**PPP2R2A (Serine/threonine-protein phosphatase 2A 55 kDa regulatory subunit B), Equus caballus [A0A9L0SGL1]**

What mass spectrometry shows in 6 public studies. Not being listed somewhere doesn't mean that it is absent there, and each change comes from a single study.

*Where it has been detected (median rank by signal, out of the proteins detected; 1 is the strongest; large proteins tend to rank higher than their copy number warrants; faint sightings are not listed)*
- right ventricle — rank 700 of 4600 (1 study)
- left ventricle — rank 700 of 3600 (2 studies, 680 to 730)
- right atrium — rank 800 of 3900 (2 studies, 770 to 830)
- left atrium — rank 840 of 3100 (3 studies, 820 to 1200)
- superficial digital flexor tendon — rank 1400 of 4600 (1 study)
- common digital extensor tendon — rank 1400 of 3800 (1 study)
- myofibroblasts — rank 1400 of 3200 (1 study)
- deep digital flexor tendon — rank 1600 of 3900 (1 study)
- articular cartilage — rank 1900 of 3000 (1 study)